**Arabidopsis thaliana At4g24160 (1-acylglycerol-3-phosphate O-acyltransferase) [O22975]**

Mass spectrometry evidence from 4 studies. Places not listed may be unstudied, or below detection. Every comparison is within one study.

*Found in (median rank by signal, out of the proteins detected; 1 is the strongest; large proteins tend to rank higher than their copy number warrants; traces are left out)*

* root	rank 4500 of 7600 (3 studies, 2300 to 4900)

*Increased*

* nitrogen starvation vs control with nitrogen, in atg7 knockout [Arabidopsis thaliana plants]: quantified only in atg7 N starvation (n=4)
* nitrogen starvation vs control with nitrogen, in atg8 nine-gene mutant [Arabidopsis thaliana plants]: quantified only in atg8 N starvation (n=4)